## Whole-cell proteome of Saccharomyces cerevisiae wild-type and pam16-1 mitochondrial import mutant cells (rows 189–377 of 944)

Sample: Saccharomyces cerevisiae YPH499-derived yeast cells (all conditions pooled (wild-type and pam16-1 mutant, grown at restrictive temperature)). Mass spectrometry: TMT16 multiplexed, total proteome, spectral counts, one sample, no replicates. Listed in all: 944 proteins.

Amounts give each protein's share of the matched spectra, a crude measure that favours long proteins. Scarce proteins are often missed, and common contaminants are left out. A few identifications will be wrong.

| Gene | Protein | Amount (ppm) |
| --- | --- | --- |
| ADE57 | Bifunctional purine biosynthetic protein ADE5,7 | 1400 |
| HTB1/HTB2 | Histone H2B.1 | 1400 |
| DAK1 | Dihydroxyacetone kinase 1 | 1400 |
| BCY1 | cAMP-dependent protein kinase regulatory subunit | 1400 |
| RPL35A/RPL35B | Large ribosomal subunit protein uL29A | 1400 |
| RPL25 | Large ribosomal subunit protein uL23 | 1400 |
| TRP5 | Tryptophan synthase | 1400 |
| BFR1 | Nuclear segregation protein BFR1 | 1400 |
| LYS12 | Homoisocitrate dehydrogenase, mitochondrial | 1400 |
| DED1/DBP1 | ATP-dependent RNA helicase DED1 | 1400 |
| APA1 | Protein APA1 | 1400 |
| TOM40 | Mitochondrial import receptor subunit TOM40 | 1400 |
| RPS11A/RPS11B | Small ribosomal subunit protein uS17A | 1400 |
| ATP7 | ATP synthase subunit d, mitochondrial | 1400 |
| ETR1 | Enoyl-[acyl-carrier-protein] reductase, mitochondrial | 1400 |
| ACS1 | Acetyl-coenzyme A synthetase 1 | 1400 |
| OM45 | Mitochondrial outer membrane protein OM45 | 1400 |
| GPP2 | Glycerol-1-phosphate phosphohydrolase 2 | 1400 |
| PBI2 | Protease B inhibitor 2 | 1400 |
| GLR1 | Glutathione reductase | 1400 |
| SOD2 | Superoxide dismutase [Mn], mitochondrial | 1400 |
| LAT1 | Dihydrolipoyllysine-residue acetyltransferase component of pyruvate dehydrogenase complex, mitochondrial | 1300 |
| QCR7 | Cytochrome b-c1 complex subunit 7, mitochondrial | 1300 |
| PDX1 | Pyruvate dehydrogenase complex protein X component, mitochondrial | 1300 |
| MIR1 | Mitochondrial phosphate carrier protein | 1300 |
| VMA4 | V-type proton ATPase subunit E | 1300 |
| RPS9A/RPS9B | Small ribosomal subunit protein uS4A | 1300 |
| ILV6 | Acetolactate synthase small subunit, mitochondrial | 1300 |
| TRX2 | Thioredoxin-2 | 1300 |
| CAT2 | Carnitine O-acetyltransferase, mitochondrial | 1300 |
| RPL32 | Large ribosomal subunit protein eL32 | 1300 |
| HOM2 | Aspartate-semialdehyde dehydrogenase | 1300 |
| TIM10 | Mitochondrial import inner membrane translocase subunit TIM10 | 1300 |
| ACB1 | Acyl-CoA-binding protein | 1300 |
| RPL17A | Large ribosomal subunit protein uL22A | 1300 |
| COX4 | Cytochrome c oxidase subunit 4, mitochondrial | 1300 |
| YNK1 | Nucleoside diphosphate kinase | 1300 |
| ARO2 | Chorismate synthase ARO2 | 1300 |
| GUK1 | Guanylate kinase | 1300 |
| RPL6B | Large ribosomal subunit protein eL6B | 1300 |
| ARO8 | Aromatic/aminoadipate aminotransferase 1 | 1200 |
| HCR1 | Eukaryotic translation initiation factor 3 subunit J | 1200 |
| ADH4 | Alcohol dehydrogenase 4 | 1200 |
| HRI1 | Protein HRI1 | 1200 |
| LSP1 | Sphingolipid long chain base-responsive protein LSP1 | 1200 |
| AAT2 | Aspartate aminotransferase, cytoplasmic | 1200 |
| MAE1 | NAD-dependent malic enzyme, mitochondrial | 1200 |
| DLD1 | D-lactate dehydrogenase [cytochrome] 1, mitochondrial | 1200 |
| TAL1 | Transaldolase | 1200 |
| GAS1 | 1,3-beta-glucanosyltransferase GAS1 | 1200 |
| MLC1 | Myosin light chain 1 | 1200 |
| RPL36B | Large ribosomal subunit protein eL36B | 1200 |
| FPR1 | FK506-binding protein 1 | 1200 |
| MRP8 | Uncharacterized protein MRP8 | 1200 |
| RPS13 | Small ribosomal subunit protein uS15 | 1200 |
| RPS22A/RPS22B | Small ribosomal subunit protein uS8A | 1200 |
| LIA1 | Deoxyhypusine hydroxylase | 1200 |
| EGD1 | Nascent polypeptide-associated complex subunit beta-1 | 1200 |
| SER1 | Phosphoserine aminotransferase | 1200 |
| LYS1 | Saccharopine dehydrogenase [NAD(+), L-lysine-forming] | 1200 |
| RPS28B/RPS28A | Small ribosomal subunit protein eS28B | 1200 |
| RPL21A | Large ribosomal subunit protein eL21A | 1200 |
| IDP1 | Isocitrate dehydrogenase [NADP], mitochondrial | 1200 |
| RPL14A | Large ribosomal subunit protein eL14A | 1200 |
| LSC2 | Succinate--CoA ligase [ADP-forming] subunit beta, mitochondrial | 1200 |
| RPL16B | Large ribosomal subunit protein uL13B | 1200 |
| RPS8A/RPS8B | Small ribosomal subunit protein eS8A | 1200 |
| SSA2 | Heat shock protein SSA2 | 1200 |
| TFS1 | Carboxypeptidase Y inhibitor | 1200 |
| GRX1 | Glutaredoxin-1 | 1200 |
| GAR1 | H/ACA ribonucleoprotein complex subunit GAR1 | 1200 |
| GIS2 | Zinc finger protein GIS2 | 1200 |
| LYS4 | Homoaconitase, mitochondrial | 1200 |
| NTF2 | Nuclear transport factor 2 | 1100 |
| AIM45 | Probable electron transfer flavoprotein subunit alpha, mitochondrial | 1100 |
| RPS23A/RPS23B | Small ribosomal subunit protein uS12A | 1100 |
| COF1 | Cofilin | 1100 |
| CTA1 | Peroxisomal catalase A | 1100 |
| CMD1 | Calmodulin | 1100 |
| GRX5 | Monothiol glutaredoxin-5, mitochondrial | 1100 |
| CCP1 | Cytochrome c peroxidase, mitochondrial | 1100 |
| YEF3 | Elongation factor 3A | 1100 |
| PET10 | Protein PET10 | 1100 |
| ACO2 | Homocitrate dehydratase, mitochondrial | 1100 |
| ERG13 | Hydroxymethylglutaryl-CoA synthase | 1100 |
| EGD2 | Nascent polypeptide-associated complex subunit alpha | 1100 |
| PST2 | Protoplast secreted protein 2 | 1100 |
| YNR034W-A | Uncharacterized protein YNR034W-A | 1100 |
| MTC1 | Maintenance of telomere capping protein 1 | 1100 |
| CPR5 | Peptidyl-prolyl cis-trans isomerase D | 1100 |
| DDR48 | Stress protein DDR48 | 1100 |
| TMA19 | Translationally-controlled tumor protein homolog | 1100 |
| KGD2 | Dihydrolipoyllysine-residue succinyltransferase component of 2-oxoglutarate dehydrogenase complex, mitochondrial | 1100 |
| MPM1 | Mitochondrial peculiar membrane protein 1 | 1100 |
| HSP42 | Heat shock protein 42 | 1100 |
| CIR1 | Probable electron transfer flavoprotein subunit beta | 1100 |
| PDB1 | Pyruvate dehydrogenase E1 component subunit beta, mitochondrial | 1100 |
| TUB2 | Tubulin beta chain | 1100 |
| NSP1 | Nucleoporin NSP1 | 1100 |
| RPS7B | Small ribosomal subunit protein eS7B | 1000 |
| UBC1 | Ubiquitin-conjugating enzyme E2 1 | 1000 |
| RIB3 | 3,4-dihydroxy-2-butanone 4-phosphate synthase | 1000 |
| MBF1 | Multiprotein-bridging factor 1 | 1000 |
| RPL20A/RPL20B | Large ribosomal subunit protein eL20A | 1000 |
| HSP10 | 10 kDa heat shock protein, mitochondrial | 1000 |
| RPL38 | Large ribosomal subunit protein eL38 | 1000 |
| COX12 | Cytochrome c oxidase subunit 12, mitochondrial | 1000 |
| YRA1 | RNA annealing protein YRA1 | 1000 |
| ALA1 | Alanine--tRNA ligase, mitochondrial | 1000 |
| RPP2A | Large ribosomal subunit protein P2A | 1000 |
| ADE12 | Adenylosuccinate synthetase | 1000 |
| AIM41 | Altered inheritance of mitochondria protein 41, mitochondrial | 1000 |
| GCV1 | Aminomethyltransferase, mitochondrial | 1000 |
| RPL28 | Large ribosomal subunit protein uL15 | 1000 |
| ARO3 | Phospho-2-dehydro-3-deoxyheptonate aldolase, phenylalanine-inhibited | 1000 |
| SAM1 | S-adenosylmethionine synthase 1 | 1000 |
| TIF5 | Eukaryotic translation initiation factor 5 | 1000 |
| ZUO1 | Zuotin | 1000 |
| ILV1 | Threonine dehydratase, mitochondrial | 1000 |
| ERG6 | Sterol 24-C-methyltransferase ERG6 | 1000 |
| CRN1 | Coronin-like protein | 1000 |
| ALD5 | Aldehyde dehydrogenase 5, mitochondrial | 1000 |
| ALD3 | Aldehyde dehydrogenase [NAD(P)+] 2 | 1000 |
| GOR1 | Glyoxylate reductase 1 | 1000 |
| SAH1 | Adenosylhomocysteinase | 1000 |
| GRE3 | NADPH-dependent aldose reductase GRE3 | 1000 |
| KAR2 | Endoplasmic reticulum chaperone BiP | 1000 |
| SUI3 | Eukaryotic translation initiation factor 2 subunit beta | 950 |
| ARA1 | D-arabinose dehydrogenase [NAD(P)+] heavy chain | 950 |
| FMP52 | Protein FMP52, mitochondrial | 950 |
| ADH3 | Alcohol dehydrogenase 3, mitochondrial | 950 |
| CPR6 | Peptidyl-prolyl cis-trans isomerase CPR6 | 950 |
| YDJ1 | Mitochondrial protein import protein MAS5 | 950 |
| YMR099C | Glucose-6-phosphate 1-epimerase | 950 |
| PRE8 | Proteasome subunit alpha type-2 | 950 |
| ABF2 | ARS-binding factor 2, mitochondrial | 950 |
| YER156C | MYG1 protein YER156C | 950 |
| SCW4 | Probable family 17 glucosidase SCW4 | 950 |
| TMA17 | Translation machinery-associated protein 17 | 950 |
| COX6 | Cytochrome c oxidase subunit 6, mitochondrial | 950 |
| MGM101 | Mitochondrial genome maintenance protein MGM101 | 950 |
| RPL33A | Large ribosomal subunit protein eL33A | 950 |
| CTT1 | Catalase T | 950 |
| SSA4 | Heat shock protein SSA4 | 950 |
| GCD11 | Eukaryotic translation initiation factor 2 subunit gamma | 950 |
| ARG8 | Acetylornithine aminotransferase, mitochondrial | 880 |
| FPR2 | Peptidyl-prolyl cis-trans isomerase FPR2 | 880 |
| ARC15 | Actin-related protein 2/3 complex subunit 5 | 880 |
| YMR315W | Uncharacterized protein YMR315W | 880 |
| PYP1 | Polyol phosphate phosphatase PYP1 | 880 |
| SDH2 | Succinate dehydrogenase [ubiquinone] iron-sulfur subunit, mitochondrial | 880 |
| PRE5 | Proteasome subunit alpha type-6 | 880 |
| ADE1 | Phosphoribosylaminoimidazole-succinocarboxamide synthase | 880 |
| STF2 | ATPase-stabilizing factor 15 kDa protein | 880 |
| PNC1 | Nicotinamidase | 880 |
| RPS12 | Small ribosomal subunit protein eS12 | 880 |
| YNL208W | Uncharacterized protein YNL208W | 880 |
| YMR226C | NADP-dependent 3-hydroxy acid dehydrogenase | 880 |
| HEM15 | Ferrochelatase, mitochondrial | 880 |
| MDG1 | Signal transduction protein MDG1 | 880 |
| TUM1 | Thiosulfate sulfurtransferase TUM1 | 880 |
| GCS1 | ADP-ribosylation factor GTPase-activating protein GCS1 | 880 |
| AIM17 | Probable oxidoreductase AIM17 | 880 |
| FRS1 | Phenylalanine--tRNA ligase beta subunit | 880 |
| PRC1 | Carboxypeptidase Y | 880 |
| GPP1 | Glycerol-1-phosphate phosphohydrolase 1 | 810 |
| PRE10 | Probable proteasome subunit alpha type-7 | 810 |
| PHB1 | Prohibitin-1 | 810 |
| MAM33 | Mitochondrial acidic protein MAM33 | 810 |
| GLC8 | Protein GLC8 | 810 |
| PRO2 | Gamma-glutamyl phosphate reductase | 810 |
| SUI1 | Eukaryotic translation initiation factor eIF-1 | 810 |
| HTA1/HTA2 | Histone H2A.1 | 810 |
| NUP2 | Nucleoporin NUP2 | 810 |
| UBA1 | Ubiquitin-activating enzyme E1 1 | 810 |
| RPE1 | Ribulose-phosphate 3-epimerase | 810 |
| AGX1 | Alanine--glyoxylate aminotransferase 1 | 810 |
| GPD1 | Glycerol-3-phosphate dehydrogenase [NAD(+)] 1 | 810 |
| YHR020W | Putative proline--tRNA ligase YHR020W | 810 |
| EXG1 | Glucan 1,3-beta-glucosidase I/II | 810 |
| FBP1 | Fructose-1,6-bisphosphatase | 810 |
| MRPS35 | Small ribosomal subunit protein mS45 | 810 |
| YMR31 | Alpha-ketoglutarate dehydrogenase subunit 4, mitochondrial | 810 |
| OLA1 | Obg-like ATPase 1 | 810 |
| TOM70 | Mitochondrial import receptor subunit TOM70 | 810 |
| SHP1 | UBX domain-containing protein 1 | 810 |
| ASN2 | Asparagine synthetase [glutamine-hydrolyzing] 2 | 810 |
| PUT2 | Delta-1-pyrroline-5-carboxylate dehydrogenase, mitochondrial | 810 |
| PHB2 | Prohibitin-2 | 750 |